# Homo sapiens DCUN1D5 (DCN1-like protein 5) (entries 1 to 265 of 530)

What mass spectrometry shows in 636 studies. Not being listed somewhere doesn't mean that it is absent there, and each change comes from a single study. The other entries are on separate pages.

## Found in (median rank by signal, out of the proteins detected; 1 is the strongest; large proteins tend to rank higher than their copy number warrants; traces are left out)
Expi293F cells | no. 570 of 3400 (1 study)
NCI-H660 cells | no. 970 of 9500 (1 study)
AGS cells | no. 760 of 5300 (3 studies, 680 to 4100)
cervical squamous cell carcinoma cells | no. 1100 of 6300 (1 study)
IMR-32 cells | no. 800 of 3200 (1 study)
HBEC3-KT cells | no. 1000 of 4600 (1 study)
Merkel cell carcinoma xenograft tumor (Homo sapiens with Mus musculus) | no. 1800 of 11000 (1 study)
EGI-1 cells | no. 1400 of 5800 (1 study)
prostate cancer cells | no. 1700 of 8400 (2 studies, 1400 to 2100)
NCI-H1975 cells | no. 1700 of 7900 (1 study)
SK-MEL-28 cells | no. 1700 of 7000 (2 studies, 1600 to 1700)
BLM cells | no. 1700 of 7700 (1 study)
DAOY cells | no. 1500 of 5900 (2 studies, 1100 to 2000)
BPH1 cells | no. 800 of 1600 (1 study)
SW1463 cells | no. 1900 of 8600 (1 study)
Huh1 cells | no. 1600 of 5900 (2 studies, 540 to 2600)
SW620 cells | no. 1700 of 6700 (4 studies, 1400 to 3400)
293T cells (Homo sapiens with Severe acute respiratory syndrome coronavirus 2) | no. 1800 of 7600 (1 study)
SK-N-BE(2)-C cells | no. 1500 of 4700 (1 study)
mammary epithelial and breast cancer cell lines | no. 1400 of 4300 (1 study)
MEG-01 cells | no. 1800 of 7300 (2 studies, 1400 to 2300)
induced neurons | no. 1900 of 7600 (3 studies, 1300 to 2700)
HAP1 cells | no. 1900 of 7100 (9 studies, middle half 1600 to 2200)
HL-60 cells | no. 1700 of 5700 (3 studies, 1100 to 2200)
trophectoderm-like cells | no. 2100 of 8600 (1 study)
MDA-MB-415 cells | no. 1400 of 4000 (1 study)
differentiated neural progenitor cells | no. 1800 of 5900 (1 study)
Flp-In 293 cells | no. 2000 of 7700 (1 study)
293T cells | no. 1700 of 5400 (2 studies, 1600 to 1800)
A375 cells | no. 1800 of 6000 (13 studies, middle half 1500 to 2000)
SET-2 cells | no. 1800 of 5900 (1 study)
ChiPS4 cells | no. 1400 of 3900 (1 study)
MEL202 R625G-DEG cells | no. 2100 of 7900 (1 study)
SUM159PT cells | no. 1800 of 6000 (4 studies, 1200 to 3900)
HEK293T cells (Homo sapiens with Severe acute respiratory syndrome coronavirus 2) | no. 1700 of 5200 (1 study)
medulloblastoma tumor | no. 2200 of 8300 (1 study)
U1 cells (Homo sapiens with Human immunodeficiency virus 1) | no. 2000 of 6400 (1 study)
MFM223 and MDA-MB-231 cells | no. 2000 of 6900 (1 study)
colon cancer cells | no. 1900 of 6100 (1 study)
PSN1 cells | no. 2300 of 8900 (1 study)
SCC-25 cells | no. 1400 of 3300 (1 study)
KM12C cells | no. 2100 of 6800 (1 study)
Jurkat cells | no. 2000 of 6300 (16 studies, middle half 1600 to 2200)
LUHMES cells | no. 1700 of 4700 (2 studies, 1400 to 2000)
HEK293 cells | no. 2000 of 6000 (41 studies, middle half 1600 to 2400)
OCI-Ly1 cells | no. 2300 of 7900 (1 study)
HEK293 Flp-In cells | no. 2400 of 8400 (1 study)
WaGa cells (Homo sapiens with Merkel cell polyomavirus) | no. 1700 of 4200 (1 study)
SW480 cells | no. 2200 of 7400 (6 studies, 1200 to 3300)
osteosarcoma cells | no. 2200 of 7100 (1 study)
A375R cells | no. 2000 of 5600 (1 study)
HMy2.C1R cells | no. 2300 of 7700 (1 study)
22Rv1 cells | no. 2000 of 5600 (6 studies, 1800 to 2500)
SK-OV-3 cells | no. 1600 of 3900 (3 studies, 1400 to 2700)
melanoma | no. 2300 of 7400 (2 studies, 2000 to 2500)
tumor pericytes | no. 2000 of 5600 (1 study)
iPSC-derived cardiomyocyte differentiation culture | no. 1700 of 4400 (1 study)
iPS cells | no. 2300 of 7100 (2 studies, 2000 to 2600)
NB4 cells | no. 2100 of 6000 (1 study)
LNCaP cells | no. 2100 of 6300 (5 studies, 820 to 2500)
induced pluripotent stem cells | no. 2400 of 7700 (15 studies, middle half 1800 to 3000)
ES-2 cells | no. 1900 of 4800 (1 study)
dermal lymphatic endothelial cells | no. 1800 of 4600 (1 study)
A673 cells | no. 2100 of 5900 (2 studies, 1500 to 2600)
UM-UC-3 cells | no. 1700 of 4100 (2 studies, 1600 to 1900)
HEK293T cells | no. 2000 of 5600 (39 studies, middle half 1600 to 2400)
embryonic stem cells | no. 2500 of 8100 (4 studies, 2000 to 3400)
pluripotent stem cells | no. 2100 of 5600 (1 study)
KG-1a cells | no. 2100 of 6000 (1 study)
imBMEP-A cells | no. 1600 of 3500 (1 study)
LS180 cells | no. 2900 of 11000 (1 study)
HEL92.1.7 cells | no. 2100 of 5800 (1 study)
neuroblastoma cells | no. 1700 of 3800 (1 study)
BE(2)-C cells | no. 2400 of 7400 (1 study)
stem cell-derived islets | no. 1900 of 4700 (1 study)
lymphoma cell lines | no. 2700 of 9100 (1 study)
NCI-H292 cells | no. 2200 of 6000 (1 study)
SK-N-BE(2) cells | no. 2300 of 6600 (2 studies, 1700 to 2900)
Ewing sarcoma xenograft tumors (Homo sapiens with Mus musculus) | no. 2100 of 5600 (1 study)
A431 cells | no. 2500 of 7900 (3 studies, 1300 to 4000)
iPSC-derived dopaminergic neurons | no. 2700 of 8800 (1 study)
MCF10A cells | no. 2300 of 6300 (7 studies, 650 to 4200)
1321N1 cells | no. 3000 of 11000 (1 study)
RKO cells | no. 2200 of 5600 (8 studies, middle half 2000 to 2400)
KM12 cells | no. 2100 of 5500 (2 studies, 1800 to 2500)
Flp-In T-REx 293 cells | no. 2600 of 8300 (1 study)
MIA PaCa-2 cells | no. 2300 of 6100 (9 studies, middle half 1900 to 3000)
Huh7 cells | no. 2600 of 7600 (7 studies, 1100 to 3900)
Huh7 cells (Homo sapiens with Severe acute respiratory syndrome coronavirus 2) | no. 2600 of 7600 (1 study)
T cells | no. 1900 of 4000 (3 studies, 1600 to 2400)
PC-3 cells | no. 2400 of 6600 (6 studies, 1700 to 2600)
MRC-5 cells | no. 1800 of 3500 (1 study)
MKL-1 cells (Homo sapiens with Merkel cell polyomavirus) | no. 1900 of 3900 (1 study)
HT-29 cells | no. 2600 of 7500 (5 studies, 1500 to 3100)
cultured cancer cells | no. 2700 of 8300 (1 study)
UT-7 cells | no. 2300 of 5900 (1 study)
K562 cells | no. 2400 of 6200 (20 studies, middle half 2100 to 2700)
HEK293A cells | no. 2000 of 4400 (1 study)
neurons | no. 2300 of 5800 (1 study)
iPSC-derived cardiomyocytes | no. 2400 of 6300 (4 studies, 1500 to 3200)
OVCAR-8 cells | no. 2400 of 6300 (2 studies, 2400 to 2500)
OECM-1 cells | no. 2500 of 6700 (1 study)
T24 cells | no. 2700 of 7700 (2 studies, 2300 to 3100)
T-REx-293 cells | no. 2600 of 7100 (2 studies, 2400 to 2800)
double-positive cells | no. 2400 of 5800 (1 study)
VCaP cells | no. 2600 of 7100 (1 study)
HCT116 cells | no. 2400 of 5800 (25 studies, middle half 2000 to 3000)
OKF6/TERT1 cells | no. 2000 of 4100 (1 study)
JeKo-1 cells | no. 2300 of 5500 (1 study)
A1847 cells | no. 2100 of 4400 (1 study)
SK-N-BE(2) cells (Homo sapiens with Human alphaherpesvirus 3) | no. 2400 of 5600 (1 study)
PeTa cells | no. 1900 of 3700 (1 study)
PLB-985 cells | no. 2400 of 5900 (1 study)
MelJuSo cells | no. 2200 of 5000 (2 studies, 1900 to 2600)
A2780 cells | no. 2700 of 7300 (3 studies, 1800 to 2900)
IMR-90 cells | no. 2700 of 7500 (1 study)
HFFF2 cells (Homo sapiens with Human betaherpesvirus 5) | no. 2600 of 6800 (1 study)
SK-MEL-2 cells | no. 2600 of 6600 (1 study)
mobilized peripheral blood CD34+ cells | no. 2900 of 8300 (1 study)
NT2-D1 cells | no. 2200 of 4800 (1 study)
lung adenocarcinoma cells | no. 2700 of 7100 (2 studies, 1200 to 4200)
SCC13 cells | no. 2100 of 4400 (1 study)
T-ALL cells | no. 2700 of 7500 (1 study)
Huh7 cells (Homo sapiens with MERS coronavirus) | no. 2600 of 6900 (1 study)
HepG2 cells | no. 2800 of 7700 (13 studies, middle half 2500 to 3800)
HEL cells | no. 2400 of 5500 (1 study)
SK-MEL-147 cells | no. 2900 of 8000 (1 study)
ME-1 cells | no. 2500 of 5800 (1 study)
LNCaP AI cells | no. 2700 of 6700 (1 study)
NCI-H2030 cells | no. 2500 of 5600 (2 studies, 1800 to 3200)
ACH-3P cells | no. 1700 of 2600 (1 study)
SK-BR-3 cells | no. 2500 of 5700 (2 studies, 1600 to 3300)
DU145 cells | no. 2600 of 6200 (2 studies, 2200 to 3000)
DLD-1 cells | no. 2200 of 4600 (7 studies, 1600 to 4500)
HaCaT cells | no. 3000 of 8400 (3 studies, 2800 to 3700)
LS1034 cells | no. 3000 of 7900 (1 study)
HCT-15 cells | no. 2600 of 5900 (2 studies, 1300 to 3800)
NALM-6 cells | no. 3000 of 8100 (1 study)
RD cells (Homo sapiens with Enterovirus A71) | no. 1700 of 2600 (1 study)
H4 neuroglioma cells | no. 2000 of 3500 (1 study)
JHOC-5 cells | no. 2800 of 6900 (2 studies, 2300 to 3300)
BT-20 cells | no. 2600 of 6000 (2 studies, 1700 to 3500)
diffuse intrinsic pontine glioma cells | no. 1700 of 2600 (1 study)
colon organoids | no. 2900 of 7500 (1 study)
KM12SM cells | no. 2800 of 6700 (1 study)
colorectal cancer organoids | no. 2700 of 6400 (1 study)
SW48 cells | no. 2000 of 3400 (1 study)
bone marrow mesenchymal stem cells | no. 2900 of 7100 (1 study)
HPNE cells | no. 2400 of 4900 (1 study)
NCI-H929 cells | no. 3200 of 8500 (1 study)
SH-SY5Y cells | no. 3000 of 7500 (11 studies, middle half 2700 to 3500)
SNU-C5 cells (Homo sapiens with Escherichia coli) | no. 3300 of 9100 (1 study)
pancreatic cancer cells | no. 2900 of 7000 (2 studies)
C-28/I2 cells | no. 2100 of 3800 (1 study)
testis | no. 2600 of 5700 (1 study)
EA.hy926 cells | no. 3100 of 7900 (2 studies, 3000 to 3100)
LS174T cells | no. 2400 of 4700 (2 studies, 1900 to 2900)
H1299 cells | no. 3000 of 7500 (2 studies, 2400 to 3700)
cancer cell lines | no. 2900 of 6900 (2 studies, 2700 to 3100)
PNT1A cells | no. 2600 of 5300 (1 study)
EBC-1 cells | no. 3000 of 7100 (1 study)
MDA-MB-468 cells | no. 2800 of 6200 (4 studies, 1600 to 3400)
giant cell tumor of bone cells | no. 3000 of 7000 (1 study)
LPS141 cells | no. 3200 of 8200 (1 study)
MDA-MB-231 cells | no. 2700 of 5700 (19 studies, middle half 2200 to 3100)
143B cells | no. 2400 of 4500 (1 study)
OPM-2 cells | no. 3200 of 8100 (1 study)
A549 cells (Homo sapiens with Influenza A virus) | no. 3000 of 7100 (4 studies, 2700 to 5000)
ECRF24 cells | no. 2100 of 3300 (1 study)
brain endothelial cells | no. 3300 of 8500 (1 study)
H460 cells | no. 2900 of 6500 (1 study)
brain microvascular endothelial cells | no. 2600 of 5100 (4 studies, 2100 to 3100)
prostate tumor orthograft (Homo sapiens with Mus musculus) | no. 2000 of 3000 (1 study)
AC16 cells | no. 2900 of 6500 (2 studies, 2600 to 3200)
iPSC-derived cardiac cells | no. 3000 of 6800 (1 study)
WM239A cells | no. 3100 of 7200 (1 study)
iPSC-derived endothelial cells | no. 3000 of 6700 (1 study)
SNU-C5 cells | no. 3300 of 8000 (1 study)
MV4-11 cells | no. 3000 of 6700 (5 studies, 2100 to 4000)
A549 cells (Homo sapiens with Influenza B virus) | no. 2700 of 5300 (1 study)
U937 cells | no. 2900 of 6100 (4 studies, 1900 to 3200)
Ewing sarcoma cells | no. 3100 of 7300 (1 study)
leukemic stem/progenitor cells | no. 3300 of 7800 (1 study)
HT-1080 cells | no. 3000 of 6600 (4 studies, 2400 to 4400)
SQ20B cells | no. 2100 of 3200 (1 study)
LX-2 cells | no. 3100 of 7300 (2 studies, 2900 to 3400)
medulloblastoma | no. 3200 of 7700 (2 studies, 2100 to 4300)
U2OS cells | no. 3000 of 6700 (10 studies, middle half 2400 to 3500)
iPSC-derived neurons | no. 3000 of 6600 (5 studies, 2300 to 3800)
SCC61 cells | no. 2100 of 3300 (1 study)
neural progenitor cells | no. 3200 of 7300 (3 studies, 2700 to 4100)
HLE-B3 cells | no. 2500 of 4600 (1 study)
H441 cells | no. 3300 of 7700 (2 studies, 3200 to 3400)
SD-1 cells | no. 2800 of 5700 (1 study)
MM6 cells | no. 2900 of 5900 (1 study)
Caco-2 cells | no. 2800 of 5700 (4 studies, 1700 to 4300)
cerebral cortex | no. 2800 of 5500 (1 study)
LP-1 cells | no. 3400 of 8100 (1 study)
QBI-293 cells | no. 3200 of 7000 (1 study)
Caki-1 cells | no. 2200 of 3400 (1 study)
CD4+ T cells | no. 3300 of 7700 (2 studies, 2700 to 4000)
H9 embryonic stem cells | no. 2600 of 4600 (1 study)
SNU-423 cells | no. 3100 of 6600 (1 study)
SUP-T1 cells | no. 2100 of 3100 (1 study)
umbilical vein endothelial cells | no. 2900 of 5600 (4 studies, 2000 to 4100)
HPB-ALL cells | no. 2200 of 3200 (1 study)
pancreatic islets | no. 3200 of 6900 (1 study)
MOLT-4 cells | no. 2900 of 5600 (2 studies, 2600 to 3100)
KM12L4a cells | no. 2900 of 5600 (1 study)
Ishikawa cells | no. 3200 of 6800 (1 study)
SW480 and SW620 cells | no. 2300 of 3700 (1 study)
Caco-2 cells (Homo sapiens with Severe acute respiratory syndrome coronavirus 2) | no. 3000 of 5900 (2 studies, 1800 to 4200)
BT-474 cells | no. 3000 of 6100 (3 studies, 2900 to 4200)
THP-1 cells (Homo sapiens with Semliki Forest virus) | no. 2700 of 4900 (1 study)
Purkinje cells | no. 2300 of 3400 (1 study)
aortic endothelial cells | no. 3600 of 8600 (1 study)
hTERT RPE-1 cells | no. 3400 of 7800 (2 studies, 3300 to 3600)
ABC-1 cells | no. 2300 of 3300 (1 study)
Mono-Mac-6 cells | no. 3000 of 6000 (1 study)
GSC456 glioblastoma stem cells | no. 3300 of 7000 (1 study)
SIG-M5 cells | no. 3000 of 5800 (1 study)
BT-549 cells | no. 3300 of 7000 (3 studies, 3000 to 4500)
MUTZ-3 cells | no. 2500 of 4200 (1 study)
glioma stem cells | no. 3600 of 8500 (2 studies, 3400 to 3800)
stem cell-derived cerebral organoids | no. 2900 of 5600 (1 study)
endothelial colony forming cells | no. 3600 of 8300 (1 study)
MOLT-16 cells | no. 2300 of 3400 (1 study)
hESC-derived organoids | no. 3400 of 7200 (1 study)
THP-1 cells | no. 3100 of 6100 (8 studies, middle half 2600 to 3500)
TEX cells | no. 3300 of 6800 (1 study)
T47D cells | no. 3000 of 5600 (5 studies, 2200 to 3400)
HCC1937 cells | no. 2500 of 4100 (1 study)
exocrine pancreas | no. 3300 of 6700 (1 study)
TIG-3 cells | no. 3300 of 6700 (1 study)
NCI-H1568 cells | no. 3400 of 7200 (1 study)
SaOS-2 cells | no. 3400 of 7000 (1 study)
SiHa cells (Homo sapiens with Human papillomavirus type 16) | no. 2500 of 3900 (1 study)
neural stem cells | no. 3700 of 8400 (2 studies, 3200 to 4200)
A549 cells | no. 3400 of 7100 (20 studies, middle half 2800 to 3600)
OCI-AML2 cells | no. 3200 of 6100 (1 study)
MOLM-13 cells | no. 3500 of 7600 (2 studies, 3500 to 3600)
fibroblasts (Homo sapiens with human cytomegalovirus) | no. 3300 of 6600 (1 study)
Ramos cells | no. 3000 of 5500 (4 studies, 1100 to 3600)
KBM-7 cells | no. 3500 of 7500 (1 study)
HD-MB03 cells | no. 2700 of 4300 (2 studies, 2300 to 3100)
naive pluripotent stem cells | no. 2700 of 4300 (1 study)
AML cells | no. 3100 of 5700 (2 studies, 3000 to 3200)
LM2 cells | no. 3500 of 7400 (1 study)
A549 cells (Homo sapiens with Human adenovirus C serotype 5) | no. 3100 of 5600 (1 study)
JJN-3 cells | no. 3800 of 8400 (1 study)
HPAF-II cells | no. 2900 of 4900 (1 study)
MCF-7 cells | no. 3600 of 7400 (13 studies, middle half 2800 to 3700)
keratinocytes | no. 2600 of 4000 (1 study)
SK-HEP-1 cells | no. 2500 of 3600 (1 study)
Kasumi-1 cells | no. 3200 of 5900 (1 study)
Panc-1 cells | no. 3400 of 6600 (5 studies, 1900 to 4000)
GAMG cells | no. 3500 of 7000 (2 studies, 2700 to 4300)
iPSC-derived midbrain progenitor cells | no. 3400 of 6700 (1 study)
EOL-1 cells | no. 3200 of 5900 (1 study)
Huh7 xenograft tumor (Homo sapiens with Mus musculus) | no. 2800 of 4400 (1 study)
OCI-AML5 cells | no. 3200 of 5900 (1 study)
ovarian tumor | no. 3800 of 8100 (2 studies, 3600 to 4000)
THP-1 macrophages | no. 3000 of 5200 (4 studies, 2500 to 3800)
COR-L24 cells | no. 3900 of 8500 (1 study)
KG-1 cells | no. 3300 of 6000 (1 study)